**Mycobacterium tuberculosis glnA2, Glutamine synthetase**

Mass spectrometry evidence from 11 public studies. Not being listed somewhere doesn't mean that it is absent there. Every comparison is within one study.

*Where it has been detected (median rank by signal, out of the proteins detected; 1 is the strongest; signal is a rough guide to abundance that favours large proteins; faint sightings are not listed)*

cultured cells; rank 230 of 2100 (10 studies, middle half 210 to 340)

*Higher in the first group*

cell lysate of Mycobacterium tuberculosis clinical isolate S169 cultures | acid stress pH 4.5 vs pH 6.5 | 1.5x (n=3)
culture filtrate of Mycobacterium tuberculosis clinical isolate S169 cultures | acid stress pH 4.5 vs pH 6.5 | 7.7x (n=3)